Leaf apoplastic fluid of susceptible Thatcher wheat 5 days after leaf rust inoculation versus mock

Seedlings of bread wheat cv. Thatcher, which is susceptible to Puccinia triticina race-1, were sprayed with urediniospores in mineral oil or with oil alone. Five days later, when fungal haustoria are well established in the leaf, apoplastic fluid was collected by centrifuging the leaves. It was compared between inoculated and mock plants.

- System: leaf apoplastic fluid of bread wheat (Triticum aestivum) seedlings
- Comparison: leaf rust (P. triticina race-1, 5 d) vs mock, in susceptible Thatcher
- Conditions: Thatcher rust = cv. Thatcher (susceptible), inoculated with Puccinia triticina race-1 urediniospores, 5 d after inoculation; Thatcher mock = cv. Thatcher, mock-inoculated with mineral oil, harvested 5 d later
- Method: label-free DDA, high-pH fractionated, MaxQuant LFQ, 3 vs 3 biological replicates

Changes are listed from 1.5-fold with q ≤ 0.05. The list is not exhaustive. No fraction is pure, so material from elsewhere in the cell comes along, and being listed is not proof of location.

Of 2556 proteins tested, 43 were higher and 27 lower in “Thatcher rust” than in “Thatcher mock”.

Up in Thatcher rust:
- W5GUI9 (Phenylalanine ammonia-lyase); 35-fold, 2/2 agree, q=0.003
- Pr-1-1 (Pathogenesis-related protein 1-1); 29-fold, 3/3 agree, q=0.003
- PR-1.1 (Pathogenesis-related protein 1-3); 24-fold, 3/3 agree, q=0.002
- Pr-1-4 (Pathogenesis-related protein 1); 21-fold, 3/3 agree, q=0.002
- Q41584 (Thaumatin-like protein); 17-fold, 3/3 agree, q=0.003
- TaGlb2b (Endo-beta-1,3-glucanase); 15-fold, 3/3 agree, q=0.005
- PR-2-1c (Beta-1,3-glucanase); 14-fold, 3/3 agree, q=0.002
- TRAES_3BF043600090CFD_c1 (Beta-1,3-glucanase); 12-fold, 2/2 agree, q=0.02
- A0A0H4TIG5 (chitinase); 11-fold, 3/3 agree, q=0.002
- LOC123051078 (Glycosyltransferase); 9.9-fold, 3/3 agree, q=0.03
- A0A1D5X5E7 (Uncharacterized protein); 8.8-fold, 3/3 agree, q=0.03
- A0A1D5UR24 (Uncharacterized protein); 8.5-fold, 2/2 agree, q=0.03
- O82716 (Glucan endo-1,3-beta-D-glucosidase); 7.3-fold, 3/3 agree, q=0.003
- PR-2-1b (Beta-1,3-endoglucanase); 7.3-fold, 3/3 agree, q=0.008
- W5FNH7 (Uncharacterized protein); 6.8-fold, 3/3 agree, q=0.003
- A0A1D5Z6B8 (Uncharacterized protein); 6.4-fold, 2/2 agree, q=0.04
- LOC543287 (Peroxidase); 6.2-fold, 2/2 agree, q=0.03
- Prx113-F (Peroxidase); 5.9-fold, 3/3 agree, q=0.02
- rpl2-A (Large ribosomal subunit protein uL2cz/uL2cy); 5.8-fold, 2/2 agree, q=0.04
- A0A1D5RUC5 (Uncharacterized protein); 5.6-fold, 3/3 agree, q=0.005
- A0A1D5YQ60 (Inosine-5-monophosphate dehydrogenase); 5.4-fold, 2/2 agree, q=0.05
- W5C8U5 (Peroxidase); 4.9-fold, 2/2 agree, q=0.04
- A0A1D5TN81 (Uncharacterized protein); 4.9-fold, 3/3 agree, q=0.04
- W5AQY6 (Peroxidase); 4.8-fold, 3/3 agree, q=0.02
- W5ASW3 (Uncharacterized protein); 4.6-fold, 2/2 agree, q=0.04
- pox3 (Peroxidase); 4.6-fold, 3/3 agree, q=0.02
- LOC123166279 (ACB domain-containing protein); 4.6-fold, 3/3 agree, q=0.04
- TRAES_3BF061600080CFD_c1 (Uncharacterized protein); 4.3-fold, 3/3 agree, q=0.03
- A0A1D5W1T2 (Uncharacterized protein); 4.1-fold, 3/3 agree, q=0.03
- A0A1D5XZW3 (Beta-adaptin-like protein); 3.7-fold, 3/3 agree, q=0.04
- A0A1D5X5V5 (Costars family protein); 3.5-fold, 3/3 agree, q=0.04
- A0A1D5S8H2 (Cysteine proteinase inhibitor); 3.3-fold, 3/3 agree, q=0.03
- A0A1D5SUD3 (Uncharacterized protein); 3.2-fold, 3/3 agree, q=0.03
- P04464 (Calmodulin); 3.1-fold, 3/3 agree, q=0.04
- Q5I7K5 (Ribosomal protein P1); 2.9-fold, 3/3 agree, q=0.04
- A0A1D6C7V1 (Uncharacterized protein); 2.9-fold, 3/3 agree, q=0.04
- A0A1D6B557 (Uncharacterized protein); 2.9-fold, 3/3 agree, q=0.04
- Glb3 (Beta-1,3-glucanase); 2.9-fold, 3/3 agree, q=0.03
- A0A1D6RE11 (Uncharacterized protein); 2.7-fold, 3/3 agree, q=0.05
- A0A1D5UMI8 (PsbP C-terminal domain-containing protein); 2.6-fold, 3/3 agree, q=0.05
- A0A1D5UIJ5 (betaine-aldehyde dehydrogenase); 2.5-fold, 3/3 agree, q=0.05
- TRAES_3BF063600070CFD_c1 (Uncharacterized protein); 2.5-fold, 3/3 agree, q=0.05
- BiP3 (ER molecular chaperone); 2.3-fold, 3/3 agree, q=0.05

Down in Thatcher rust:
- A0A1D6ANT9 (Uncharacterized protein); 6.1-fold, 2/2 agree, q=0.04
- W5A999 (Uncharacterized protein); 5.9-fold, 3/3 agree, q=0.006
- A0A1D6C4U4 (Peroxidase); 4.6-fold, 3/3 agree, q=0.01
- A0A1D6B564 (Uncharacterized protein); 4.1-fold, 3/3 agree, q=0.05
- W5BJQ7 (Peroxidase); 3.9-fold, 3/3 agree, q=0.04
- A0A1D6BAP2 (Alpha-amylase); 3.8-fold, 3/3 agree, q=0.04
- A0A1D5XR04 (Uncharacterized protein); 3.8-fold, 3/3 agree, q=0.05
- A0A1D5TN11 (Peroxidase); 3.6-fold, 3/3 agree, q=0.03
- A0A1D6BPT6 (Peroxidase); 3.5-fold, 3/3 agree, q=0.03
- A0A1D5Y8G4 (Uncharacterized protein); 3.4-fold, 3/3 agree, q=0.05
- A0A1D6BDV4 (Dirigent protein); 3.4-fold, 3/3 agree, q=0.04
- Prx110-C (Peroxidase); 3.4-fold, 3/3 agree, q=0.04
- Prx114-C (Peroxidase); 3.2-fold, 3/3 agree, q=0.03
- CWINV2SM (Cell wall invertase); 3.1-fold, 3/3 agree, q=0.04
- A0A1D6BCU4 (Uncharacterized protein); 3-fold, 3/3 agree, q=0.05
- A0A1D5SUX5 (Uncharacterized protein); 2.9-fold, 3/3 agree, q=0.05
- W5AB05 (Peroxidase); 2.8-fold, 3/3 agree, q=0.04
- W5AQW2 (Uncharacterized protein); 2.8-fold, 3/3 agree, q=0.04
- A0A1D6S1J5 (Uncharacterized protein); 2.8-fold, 3/3 agree, q=0.04
- A0A1D5YUR2 (Dirigent protein); 2.8-fold, 3/3 agree, q=0.05
- A0A1D5UIH8 (Alpha-carbonic anhydrase domain-containing protein); 2.6-fold, 3/3 agree, q=0.05
- A0A1D5RXJ6 (Uncharacterized protein); 2.6-fold, 3/3 agree, q=0.04
- A0A1D5UAC0 (Uncharacterized protein); 2.5-fold, 3/3 agree, q=0.05
- A0A1D6AJF8 (Uncharacterized protein); 2.5-fold, 3/3 agree, q=0.04
- A0A1D5VDQ8 (Uncharacterized protein); 2.4-fold, 3/3 agree, q=0.05
- W5EDK9 (Dirigent protein); 2.4-fold, 3/3 agree, q=0.05
- A0A1D5WX02 (Uncharacterized protein); 2.3-fold, 3/3 agree, q=0.05

Classic pathogenesis-related proteins are higher after inoculation: PR-1 isoforms, beta-1,3-glucanases (PR-2), a thaumatin-like protein, a chitinase and several peroxidases, along with phenylalanine ammonia-lyase, which starts phenylpropanoid defense metabolism. Other peroxidases, dirigent proteins, a cell wall invertase and an alpha-amylase are lower. Cytosolic and plastid proteins such as calmodulin and ribosomal protein uL2 are also higher, which may reflect leakage from damaged cells into the apoplast.